40S ribosomal protein S19 isoform X2 (XP_003127229.3), Sus scrofa

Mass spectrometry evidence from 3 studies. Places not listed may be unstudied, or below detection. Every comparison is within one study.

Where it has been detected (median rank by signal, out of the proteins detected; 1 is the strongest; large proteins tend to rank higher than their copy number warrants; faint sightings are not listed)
- muscle satellite cells — no. 120 of 2700 (1 study)
- skeletal muscle (upper arm) — no. 400 of 1600 (1 study)
- skeletal muscle (thigh) — no. 460 of 1700 (1 study)
- skeletal muscle — no. 710 of 1400 (1 study)